== Urea ABC transporter, ATP-binding protein (urtE) in Pseudomonas putida [Q88DI0] ==

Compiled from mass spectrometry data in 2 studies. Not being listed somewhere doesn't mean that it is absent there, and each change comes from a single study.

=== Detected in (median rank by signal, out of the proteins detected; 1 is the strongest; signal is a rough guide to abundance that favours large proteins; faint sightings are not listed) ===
* cultured cells	rank 1400 of 2600 (2 studies, 810 to 2100)

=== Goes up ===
* CRISPRi PP_0812+PP_0813+PP_0814 vs control strain — Pseudomonas putida KT2440 CRISPRi strains engineered for isoprenol production — 1.7x (n=3)
* CRISPRi PP_0812+PP_0813+PP_4189 vs control strain — Pseudomonas putida KT2440 CRISPRi strains engineered for isoprenol production — 1.9x (n=3)
* CRISPRi PP_0813+PP_0814+PP_0815 vs control strain — Pseudomonas putida KT2440 CRISPRi strains engineered for isoprenol production — 1.7x (n=3)

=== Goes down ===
* 0.5 uM PQQ vs DMSO, start-phase culture — Pseudomonas putida KT2440 cells — 2x (n=4)
* 50 uM PQQ vs DMSO, start-phase culture — Pseudomonas putida KT2440 cells — 2.1x (n=4)